Pseudomonas aeruginosa PA14_56850 – Putative lipoprotein

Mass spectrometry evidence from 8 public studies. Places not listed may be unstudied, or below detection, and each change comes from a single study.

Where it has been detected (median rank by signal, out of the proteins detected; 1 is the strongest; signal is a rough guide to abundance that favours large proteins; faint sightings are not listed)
• cultured cells [no. 990 of 2600 (7 studies, 230 to 1400)]
• pellicle biofilm [no. 830 of 1800 (1 study)]

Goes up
• Pseudomonas aeruginosa PA14 cells grown in metal-replete chemically defined medium | 10 µM calprotectin vs untreated | 1.9x (n=5)
• Pseudomonas aeruginosa PA14 liquid cultures | 3 h vs 1 h of growth | 1.6x (n=4)
• Pseudomonas aeruginosa PA14 liquid cultures | 10 h vs 1 h of growth | 1.6x (n=4)